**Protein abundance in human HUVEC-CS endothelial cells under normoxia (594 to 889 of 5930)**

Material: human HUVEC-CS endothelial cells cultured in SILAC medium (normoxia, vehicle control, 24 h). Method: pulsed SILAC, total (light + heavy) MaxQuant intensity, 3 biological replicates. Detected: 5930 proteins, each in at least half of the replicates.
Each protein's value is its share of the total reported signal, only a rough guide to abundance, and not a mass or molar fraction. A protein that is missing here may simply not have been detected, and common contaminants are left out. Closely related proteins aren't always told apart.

rank,gene_name,protein,share (%)
594,H2AZ2/H2AZ1,Histone H2A.V,0.027
595,HLA-A,"HLA class I histocompatibility antigen, A alpha chain",0.027
596,NAMPT,Nicotinamide phosphoribosyltransferase,0.027
597,ANXA6,Annexin A6,0.027
598,HPRT1,Hypoxanthine-guanine phosphoribosyltransferase,0.027
599,PXN,Paxillin,0.027
600,SNU13,NHP2-like protein 1,0.027
601,FKBP3,Peptidyl-prolyl cis-trans isomerase FKBP3,0.027
602,NOP2,28S rRNA (cytosine(4447)-C(5))-methyltransferase,0.027
603,EIF4B,Eukaryotic translation initiation factor 4B,0.027
604,LAP3,Cytosol aminopeptidase,0.027
605,RTRAF,"RNA transcription, translation and transport factor protein",0.026
606,CTNND1,Catenin delta-1,0.026
607,HSD17B4,Peroxisomal multifunctional enzyme type 2,0.026
608,IMMT,MICOS complex subunit MIC60,0.026
609,NUMA1,Nuclear mitotic apparatus protein 1,0.026
610,PFDN2,Prefoldin subunit 2,0.026
611,PDCD6,Programmed cell death protein 6,0.026
612,CAPN1,Calpain-1 catalytic subunit,0.026
613,OTUB1,Ubiquitin thioesterase OTUB1,0.026
614,ADSS2,Adenylosuccinate synthetase isozyme 2,0.026
615,EIF5B,Eukaryotic translation initiation factor 5B,0.026
616,FLII,Protein flightless-1 homolog,0.026
617,NCAPD2,Condensin complex subunit 1,0.026
618,SMC4,Structural maintenance of chromosomes protein 4,0.026
619,GNAI2,Guanine nucleotide-binding protein G(i) subunit alpha-2,0.026
620,MANF,Mesencephalic astrocyte-derived neurotrophic factor,0.026
621,ETFA,"Electron transfer flavoprotein subunit alpha, mitochondrial",0.026
622,PTMA,Prothymosin alpha,0.026
623,CPNE3,Copine-3,0.026
624,APMAP,Adipocyte plasma membrane-associated protein,0.025
625,SRM,Spermidine synthase,0.025
626,GLOD4,Glyoxalase domain-containing protein 4,0.025
627,RPA1,Replication protein A 70 kDa DNA-binding subunit,0.025
628,ABCE1,ATP-binding cassette sub-family E member 1,0.025
629,RPL32,Large ribosomal subunit protein eL32,0.025
630,PSME3,Proteasome activator complex subunit 3,0.025
631,PSMD13,26S proteasome non-ATPase regulatory subunit 13,0.025
632,PSMB1,Proteasome subunit beta type-1,0.025
633,PPP2CB,Serine/threonine-protein phosphatase 2A catalytic subunit beta isoform,0.025
634,TWF2,Twinfilin-2,0.025
635,METAP2,Methionine aminopeptidase 2,0.025
636,CD9,CD9 antigen,0.025
637,FKBP4,Peptidyl-prolyl cis-trans isomerase FKBP4,0.024
638,PSAP,Prosaposin,0.024
639,FUBP3,Far upstream element-binding protein 3,0.024
640,TXNL1,Thioredoxin-like protein 1,0.024
641,GRHPR,Glyoxylate reductase/hydroxypyruvate reductase,0.024
642,SRSF6,Serine/arginine-rich splicing factor 6,0.024
643,CMPK1,UMP-CMP kinase,0.024
644,RDX,Radixin,0.024
645,U2AF2,Splicing factor U2AF 65 kDa subunit,0.024
646,HMOX1,Heme oxygenase 1,0.024
647,RBBP7,Histone-binding protein RBBP7,0.024
648,SRSF2,Serine/arginine-rich splicing factor 2,0.024
649,PSMD6,26S proteasome non-ATPase regulatory subunit 6,0.024
650,RAB6A,Ras-related protein Rab-6A,0.024
651,AIFM1,"Apoptosis-inducing factor 1, mitochondrial",0.024
652,GNAS,Guanine nucleotide-binding protein G(s) subunit alpha isoforms short,0.024
653,NANS,N-acetylneuraminate-9-phosphate synthase,0.024
654,SRSF9,Serine/arginine-rich splicing factor 9,0.024
655,UBA2,SUMO-activating enzyme subunit 2,0.024
656,RAB11B,Ras-related protein Rab-11B,0.024
657,BTF3,Transcription factor BTF3,0.023
658,ANXA4,Annexin A4,0.023
659,TXNDC17,Thioredoxin domain-containing protein 17,0.023
660,SLC38A7,Sodium-coupled neutral amino acid transporter 7,0.023
661,SNRPD3,Small nuclear ribonucleoprotein Sm D3,0.023
662,PFKL,"ATP-dependent 6-phosphofructokinase, liver type",0.023
663,EWSR1,RNA-binding protein EWS,0.023
664,DHX15,ATP-dependent RNA helicase DHX15,0.023
665,S100A6,Protein S100-A6,0.023
666,ATXN2L,Ataxin-2-like protein,0.023
667,XRN2,5'-3' exoribonuclease 2,0.023
668,RANBP2,E3 SUMO-protein ligase RanBP2,0.023
669,PGM1,Phosphoglucomutase-1,0.023
670,DDX1,ATP-dependent RNA helicase DDX1,0.023
671,PNP,Purine nucleoside phosphorylase,0.023
672,PFDN5,Prefoldin subunit 5,0.023
673,STOML2,"Stomatin-like protein 2, mitochondrial",0.023
674,ALDH9A1,4-trimethylaminobutyraldehyde dehydrogenase,0.023
675,ATP5PD,"ATP synthase peripheral stalk subunit d, mitochondrial",0.022
676,YWHAG,14-3-3 protein gamma,0.022
677,LASP1,LIM and SH3 domain protein 1,0.022
678,ACO2,"Aconitate hydratase, mitochondrial",0.022
679,PSMD12,26S proteasome non-ATPase regulatory subunit 12,0.022
680,IPO7,Importin-7,0.022
681,RPL26/RPL26L1,Large ribosomal subunit protein uL24,0.022
682,CNPY2,Protein canopy homolog 2,0.022
683,EIF3I,Eukaryotic translation initiation factor 3 subunit I,0.022
684,PAFAH1B2,Platelet-activating factor acetylhydrolase IB subunit alpha2,0.022
685,HNRNPA0,Heterogeneous nuclear ribonucleoprotein A0,0.022
686,UBA3,NEDD8-activating enzyme E1 catalytic subunit,0.022
687,PRKCSH,Glucosidase 2 subunit beta,0.022
688,MYBBP1A,Myb-binding protein 1A,0.022
689,EIF5,Eukaryotic translation initiation factor 5,0.022
690,TXLNA,Alpha-taxilin,0.022
691,KIF2C,Kinesin-like protein KIF2C,0.022
692,U2AF1,Splicing factor U2AF 35 kDa subunit,0.022
693,GRPEL1,"GrpE protein homolog 1, mitochondrial",0.022
694,PDLIM5,PDZ and LIM domain protein 5,0.022
695,HMGCS1,"Hydroxymethylglutaryl-CoA synthase, cytoplasmic",0.022
696,DNAJA2,DnaJ homolog subfamily A member 2,0.022
697,RECQL,ATP-dependent DNA helicase Q1,0.022
698,GLRX3,Glutaredoxin-3,0.021
699,AP2B1,AP-2 complex subunit beta,0.021
700,ANXA7,Annexin A7,0.021
701,LMAN1,Protein ERGIC-53,0.021
702,RSL1D1,Ribosomal L1 domain-containing protein 1,0.021
703,CDV3,Protein CDV3 homolog,0.021
704,CYB5R3,NADH-cytochrome b5 reductase 3,0.021
705,SHMT1,"Serine hydroxymethyltransferase, cytosolic",0.021
706,KHDRBS1,"KH domain-containing, RNA-binding, signal transduction-associated protein 1",0.021
707,NUDT21,Cleavage and polyadenylation specificity factor subunit 5,0.021
708,SKP1,S-phase kinase-associated protein 1,0.021
709,RNPEP,Aminopeptidase B,0.021
710,KPNA6,Importin subunit alpha-7,0.021
711,TRA2B,Transformer-2 protein homolog beta,0.021
712,PSMB2,Proteasome subunit beta type-2,0.021
713,CPSF6,Cleavage and polyadenylation specificity factor subunit 6,0.021
714,CRK,Adapter molecule crk,0.021
715,CRYZ,Quinone oxidoreductase,0.021
716,DIAPH1,Protein diaphanous homolog 1,0.02
717,EIF3F,Eukaryotic translation initiation factor 3 subunit F,0.02
718,DNM1L,Dynamin-1-like protein,0.02
719,DDX6,Probable ATP-dependent RNA helicase DDX6,0.02
720,PDLIM1,PDZ and LIM domain protein 1,0.02
721,GSTO1,Glutathione S-transferase omega-1,0.02
722,MTHFD1L,"Monofunctional C1-tetrahydrofolate synthase, mitochondrial",0.02
723,DFFA,DNA fragmentation factor subunit alpha,0.02
724,ZNF185,Zinc finger protein 185,0.02
725,HCFC1,Host cell factor 1,0.02
726,AP2A1,AP-2 complex subunit alpha-1,0.02
727,EIF2S2,Eukaryotic translation initiation factor 2 subunit 2,0.02
728,DNAJC8,DnaJ homolog subfamily C member 8,0.02
729,ARCN1,Coatomer subunit delta,0.02
730,S100A16,Protein S100-A16,0.02
731,FAU,Ubiquitin-like FUBI-ribosomal protein eS30 fusion protein,0.02
732,COPZ1,Coatomer subunit zeta-1,0.02
733,TUBA4A,Tubulin alpha-4A chain,0.02
734,CCAR2,Cell cycle and apoptosis regulator protein 2,0.02
735,ACIN1,Apoptotic chromatin condensation inducer in the nucleus,0.02
736,SARNP,SAP domain-containing ribonucleoprotein,0.02
737,CDC42,Cell division control protein 42 homolog,0.02
738,TXNDC12,Thioredoxin domain-containing protein 12,0.02
739,GDI1,Rab GDP dissociation inhibitor alpha,0.02
740,MAPK1,Mitogen-activated protein kinase 1,0.02
741,ENO2,Gamma-enolase,0.02
742,MTREX,Exosome RNA helicase MTR4,0.019
743,BZW1,eIF5-mimic protein 2,0.019
744,NMES1,Normal mucosa of esophagus-specific gene 1 protein,0.019
745,CSNK2B,Casein kinase II subunit beta,0.019
746,BUB3,Mitotic checkpoint protein BUB3,0.019
747,AIMP1,Aminoacyl tRNA synthase complex-interacting multifunctional protein 1,0.019
748,TOMM34,Mitochondrial import receptor subunit TOM34,0.019
749,RBM14,RNA-binding protein 14,0.019
750,PITPNB,Phosphatidylinositol transfer protein beta isoform,0.019
751,FHL2,Four and a half LIM domains protein 2,0.019
752,PSMB4,Proteasome subunit beta type-4,0.019
753,TPX2,Targeting protein for Xklp2,0.019
754,UBAP2L,Ubiquitin-associated protein 2-like,0.019
755,SHC1,SHC-transforming protein 1,0.019
756,PSMD5,26S proteasome non-ATPase regulatory subunit 5,0.019
757,CBS,Cystathionine beta-synthase,0.019
758,TARDBP,TAR DNA-binding protein 43,0.019
759,SAR1A,Small COPII coat GTPase SAR1A,0.019
760,CDK2,Cyclin-dependent kinase 2,0.019
761,MYO1B,Unconventional myosin-Ib,0.019
762,CNBP,CCHC-type zinc finger nucleic acid binding protein,0.019
763,TYMS,Thymidylate synthase,0.018
764,HNRNPUL2,Heterogeneous nuclear ribonucleoprotein U-like protein 2,0.018
765,COX6B1,Cytochrome c oxidase subunit 6B1,0.018
766,MAGOH,Protein mago nashi homolog,0.018
767,MTA2,Metastasis-associated protein MTA2,0.018
768,HNRNPH3,Heterogeneous nuclear ribonucleoprotein H3,0.018
769,DLD,"Dihydrolipoyl dehydrogenase, mitochondrial",0.018
770,NSF,Vesicle-fusing ATPase,0.018
771,LUC7L2,Putative RNA-binding protein Luc7-like 2,0.018
772,NUP93,Nuclear pore complex protein Nup93,0.018
773,PSMA3,Proteasome subunit alpha type-3,0.018
774,VPS35,Vacuolar protein sorting-associated protein 35,0.018
775,PDHB,"Pyruvate dehydrogenase E1 component subunit beta, mitochondrial",0.018
776,USP10,Ubiquitin carboxyl-terminal hydrolase 10,0.018
777,ABCF2,ATP-binding cassette sub-family F member 2,0.018
778,hCG_2043426,"HCG2043426, isoform CRA_b",0.018
779,GOT1,"Aspartate aminotransferase, cytoplasmic",0.018
780,TNKS1BP1,182 kDa tankyrase-1-binding protein,0.018
781,B4DLN1,Mitochondrial dicarboxylate carrier,0.018
782,PCMT1,Protein-L-isoaspartate(D-aspartate) O-methyltransferase,0.018
783,VAT1,Synaptic vesicle membrane protein VAT-1 homolog,0.018
784,UBE2D3/UBE2D2,Ubiquitin-conjugating enzyme E2 D3,0.018
785,CNN3,Calponin-3,0.018
786,COMT,Catechol O-methyltransferase,0.018
787,FKBP10,Peptidyl-prolyl cis-trans isomerase FKBP10,0.018
788,CHD4,Chromodomain-helicase-DNA-binding protein 4,0.018
789,CDC5L,Cell division cycle 5-like protein,0.018
790,ECPAS,Proteasome adapter and scaffold protein ECM29,0.018
791,COX5B,"Cytochrome c oxidase subunit 5B, mitochondrial",0.018
792,CAV1,Caveolin-1,0.018
793,ATP5PB,"ATP synthase peripheral stalk subunit b, mitochondrial",0.018
794,TMOD3,Tropomodulin-3,0.017
795,PRMT5,Protein arginine N-methyltransferase 5,0.017
796,RPL10,60S ribosomal protein L10,0.017
797,SUCLG2,"Succinate--CoA ligase [GDP-forming] subunit beta, mitochondrial",0.017
798,ECE1,Endothelin-converting enzyme 1,0.017
799,SAMHD1,Deoxynucleoside triphosphate triphosphohydrolase SAMHD1,0.017
800,PYCR1,"Pyrroline-5-carboxylate reductase 1, mitochondrial",0.017
801,PSMD7,26S proteasome non-ATPase regulatory subunit 7,0.017
802,TMED10,Transmembrane emp24 domain-containing protein 10,0.017
803,DEK,Protein DEK,0.017
804,SNRPB/SNRPN,Small nuclear ribonucleoprotein-associated proteins B and B',0.017
805,TPD52,Tumor protein D52,0.017
806,RAI14,Ankycorbin,0.017
807,BCAR1,Breast cancer anti-estrogen resistance protein 1,0.017
808,CBR1,Carbonyl reductase [NADPH] 1,0.017
809,ELAC2,Zinc phosphodiesterase ELAC protein 2,0.017
810,DHCR24,Delta(24)-sterol reductase,0.017
811,MRTO4,mRNA turnover protein 4 homolog,0.017
812,SRP9,Signal recognition particle 9 kDa protein,0.017
813,SRP14,Signal recognition particle 14 kDa protein,0.017
814,ME2,"NAD-dependent malic enzyme, mitochondrial",0.017
815,ANLN,Anillin,0.017
816,WARS1,"Tryptophan--tRNA ligase, cytoplasmic",0.017
817,MSH2,DNA mismatch repair protein Msh2,0.017
818,SMS,Spermine synthase,0.017
819,MDP1,Magnesium-dependent phosphatase 1,0.017
820,ABCF1,ATP-binding cassette sub-family F member 1,0.017
821,DDT/DDTL,D-dopachrome decarboxylase,0.017
822,RAB5C,Ras-related protein Rab-5C,0.017
823,LTA4H,Leukotriene A-4 hydrolase,0.017
824,NHERF1,Na(+)/H(+) exchange regulatory cofactor NHE-RF1,0.017
825,PRPF6,Pre-mRNA-processing factor 6,0.017
826,THRAP3,Thyroid hormone receptor-associated protein 3,0.017
827,DNMT1,DNA (cytosine-5)-methyltransferase 1,0.017
828,SRP68,Signal recognition particle subunit SRP68,0.017
829,RBM39,RNA-binding protein 39,0.017
830,GFPT1,Glutamine--fructose-6-phosphate aminotransferase [isomerizing] 1,0.017
831,EIF4G2,Eukaryotic translation initiation factor 4 gamma 2,0.016
832,TRIM25,E3 ubiquitin/ISG15 ligase TRIM25,0.016
833,RBM25,RNA-binding protein 25,0.016
834,BAG2,BAG family molecular chaperone regulator 2,0.016
835,ITPA,Inosine triphosphate pyrophosphatase,0.016
836,GTF2I,General transcription factor II-I,0.016
837,NAT10,RNA cytidine acetyltransferase,0.016
838,PFDN6,Prefoldin subunit 6,0.016
839,FDPS,Farnesyl pyrophosphate synthase,0.016
840,ERP44,Endoplasmic reticulum resident protein 44,0.016
841,SEC13,Protein SEC13 homolog,0.016
842,DDX18,ATP-dependent RNA helicase DDX18,0.016
843,ATAD3A,ATPase family AAA domain-containing protein 3A,0.016
844,CIAPIN1,Anamorsin,0.016
845,PRRC2C,Protein PRRC2C,0.016
846,NAA15,"N-alpha-acetyltransferase 15, NatA auxiliary subunit",0.016
847,LRRC47,Leucine-rich repeat-containing protein 47,0.016
848,COX4I1,"Cytochrome c oxidase subunit 4 isoform 1, mitochondrial",0.016
849,ERO1A,ERO1-like protein alpha,0.016
850,SSR4,Translocon-associated protein subunit delta,0.016
851,RPS10,Small ribosomal subunit protein eS10,0.016
852,EIF2A,Eukaryotic translation initiation factor 2A,0.016
853,APEH,Acylamino-acid-releasing enzyme,0.016
854,EIF3E,Eukaryotic translation initiation factor 3 subunit E,0.016
855,CBX5,Chromobox protein homolog 5,0.016
856,CAT,Catalase,0.016
857,NUCB1,Nucleobindin-1,0.016
858,LMNB2,Lamin-B2,0.016
859,NUTF2,Nuclear transport factor 2,0.016
860,RPS27,Small ribosomal subunit protein eS27,0.016
861,SNRPA1,U2 small nuclear ribonucleoprotein A',0.016
862,SAE1,SUMO-activating enzyme subunit 1,0.016
863,DBI,Acyl-CoA-binding protein,0.016
864,SF1,Splicing factor 1,0.016
865,ETFB,Electron transfer flavoprotein subunit beta,0.015
866,EIF3H,Eukaryotic translation initiation factor 3 subunit H,0.015
867,RPL35A,Large ribosomal subunit protein eL33,0.015
868,DYNLL2,"Dynein light chain 2, cytoplasmic",0.015
869,DPP3,Dipeptidyl peptidase 3,0.015
870,DBNL,Drebrin-like protein,0.015
871,ADAR,Double-stranded RNA-specific adenosine deaminase,0.015
872,PDLIM7,PDZ and LIM domain protein 7,0.015
873,NDUFS1,"NADH-ubiquinone oxidoreductase 75 kDa subunit, mitochondrial",0.015
874,HP1BP3,Heterochromatin protein 1-binding protein 3,0.015
875,TAF15,TATA-binding protein-associated factor 2N,0.015
876,ALDH18A1,Delta-1-pyrroline-5-carboxylate synthase,0.015
877,EDF1,Endothelial differentiation-related factor 1,0.015
878,SEC22B,Vesicle-trafficking protein SEC22b,0.015
879,RAE1,mRNA export factor RAE1,0.015
880,ITGA6,Integrin alpha-6,0.015
881,MYH14,Myosin-14,0.015
882,SNRPC,U1 small nuclear ribonucleoprotein C,0.015
883,OAT,"Ornithine aminotransferase, mitochondrial",0.015
884,ESD,S-formylglutathione hydrolase,0.015
885,GCLM,Glutamate--cysteine ligase regulatory subunit,0.015
886,ATP6V1A,V-type proton ATPase catalytic subunit A,0.015
887,HSD17B12,Very-long-chain 3-oxoacyl-CoA reductase,0.015
888,COPE,Coatomer subunit epsilon,0.015
889,SLIRP,"SRA stem-loop-interacting RNA-binding protein, mitochondrial",0.015